C2cd6 – Cation channel sperm-associated targeting subunit tau, Mus musculus

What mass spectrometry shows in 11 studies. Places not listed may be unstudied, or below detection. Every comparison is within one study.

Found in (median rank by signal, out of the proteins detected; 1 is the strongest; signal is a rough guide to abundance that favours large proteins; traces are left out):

• sperm; rank 590 of 4200 (3 studies, 430 to 880)
• Paneth cells; rank 670 of 4600 (1 study)
• Paneth cells (Mus musculus with Salmonella enterica); rank 700 of 4600 (1 study)
• small intestine; rank 1100 of 6900 (1 study)
• intestine; rank 1400 of 7800 (2 studies, 460 to 2300)
• stomach; rank 2800 of 8000 (2 studies, 1100 to 4400)
• testis; rank 2600 of 5100 (2 studies, 950 to 4300)
• gonadal white adipocytes; rank 5100 of 7600 (1 study)

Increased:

• 4 weeks vs 1 week of age [spleen of C57BL/6J mice]: 2× (n=10)

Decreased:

• IL-4 and IL-33 vs untreated [cultured primary mouse mast cells]: 1.6× (n=4)